Lrrn4, Leucine-rich repeat neuronal protein 4, Mus musculus

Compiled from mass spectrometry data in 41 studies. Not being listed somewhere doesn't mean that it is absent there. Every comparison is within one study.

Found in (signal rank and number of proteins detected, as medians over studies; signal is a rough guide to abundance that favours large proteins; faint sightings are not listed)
• ascites  no. 420 of 1500 (2 studies, 390 to 450)
• blood serum  no. 380 of 840 (3 studies, 320 to 500)
• blood plasma  no. 560 of 1000 (6 studies, 390 to 1300)
• right atrium  no. 1700 of 5500 (2 studies, 1300 to 2100)
• left atrium  no. 1800 of 5300 (2 studies, 1500 to 2100)
• visceral adipose tissue  no. 2000 of 6300 (2 studies, 1700 to 2300)
• lung tumor  no. 2600 of 5500 (1 study)
• gonadal adipose tissue  no. 2900 of 6400 (1 study)
• epididymal white adipose tissue  no. 3000 of 6700 (2 studies, 2700 to 3200)
• thoracic aorta  no. 3300 of 7900 (1 study)
• lung fibroblasts  no. 3300 of 7100 (1 study)
• lung  no. 3200 of 6000 (8 studies, middle half 2900 to 4200)
• diaphragm  no. 3500 of 6100 (1 study)
• ovary  no. 3500 of 5900 (1 study)
• subcutaneous white adipose tissue  no. 3800 of 6900 (2 studies, 2000 to 5600)
• pancreas  no. 4100 of 7400 (2 studies, 3000 to 5300)
• small intestine  no. 4400 of 6900 (1 study)
• subcutaneous adipose tissue  no. 5500 of 8700 (1 study)

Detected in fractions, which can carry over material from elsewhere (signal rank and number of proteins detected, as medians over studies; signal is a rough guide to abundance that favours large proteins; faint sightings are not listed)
• embryonic fibroblasts, cell surface  no. 18 of 570 (1 study)
• lung, extracellular vesicles  no. 440 of 2600 (1 study)

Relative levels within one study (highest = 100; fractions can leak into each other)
• right atrium 100, left atrium 72, right ventricle 3

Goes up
• quiescent primary lung fibroblasts from mice, grown to confluence in culture | 32 °C vs 37 °C, both in 350 mOsm/l medium | 2.5× (n=2)

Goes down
• adipocyte-derived extracellular vesicles from epididymal white adipose tissue of male C57BL/6J mice, isolated by size-exclusion chromatography | obese vs lean mice, SEC-isolated AdEVs | 2.9× (n=4)
• blood plasma of C57BL/6 (Black) mice | 12 days after Trypanosoma brucei brucei infection vs before infection, in control Black mice | 2× (n=3)
• intestinal epithelial cells isolated from the colon of mice | wild-type Citrobacter rodentium infection vs uninfected | 1.4× (n=2)
• mouse embryonic fibroblast (MEF) cells | osmotic stress (sucrose 450 mosm/L, 24 h) vs control medium, both mock transfected | quantified only in mock control (n=5)
• cultured NG2-positive pericytes from mouse skin | siRNA knockdown vs negative control siRNA | 1.5× (n=3)
• right ventricle of mice | Pkp2 conditional knockout vs control | 1.4× (n=5)

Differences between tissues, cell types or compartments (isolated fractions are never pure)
• heart tissue of mice | right atrium vs right ventricle | 31× higher (n=3)